== PC P-35:2 ==

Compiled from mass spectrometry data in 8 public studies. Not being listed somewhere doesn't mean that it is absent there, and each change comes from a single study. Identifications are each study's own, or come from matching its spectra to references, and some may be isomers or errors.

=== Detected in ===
* blood plasma (Homo sapiens)	3 studies
* blood plasma (Mus musculus)	2 studies
* umbilical cord blood plasma (Homo sapiens)	1 study
* cord blood plasma (Homo sapiens)	1 study
* HT-1080 cells (Homo sapiens)	1 study
* heart ventricle (Mus musculus)	1 study

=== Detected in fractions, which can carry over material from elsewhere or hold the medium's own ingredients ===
* skeletal muscle, mitochondria (Homo sapiens)	1 study
* kidney cortex, mitochondria (Rattus norvegicus)	1 study

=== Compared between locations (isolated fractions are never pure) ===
* cord blood vs first trimester maternal plasma, in Homo sapiens: 2.4-fold lower (n=44)